# gltK – Glutamate/aspartate import permease protein GltK in Pseudomonas putida [Q88NY4]

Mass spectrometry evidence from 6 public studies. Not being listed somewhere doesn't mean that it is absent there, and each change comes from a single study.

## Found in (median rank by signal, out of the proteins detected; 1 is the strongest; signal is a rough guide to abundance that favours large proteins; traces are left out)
- cultured cells	no. 800 of 2100 (6 studies, 370 to 1100)

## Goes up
- isoprenol vs no isoprenol [Pseudomonas putida KT2440 strain HGL0496 cultured in M9 glucose medium]: 3.7× (n=3)
- isoprenol vs no isoprenol [Pseudomonas putida KT2440 strain HGL0500 cultured in M9 glucose medium]: 5.2× (n=3)
- isoprenol vs no isoprenol [Pseudomonas putida KT2440 strain HGL0638 cultured in M9 glucose medium]: 2.2× (n=3)

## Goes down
- 50 uM PQQ vs DMSO, start-phase culture [Pseudomonas putida KT2440 cells]: 1.6× (n=4)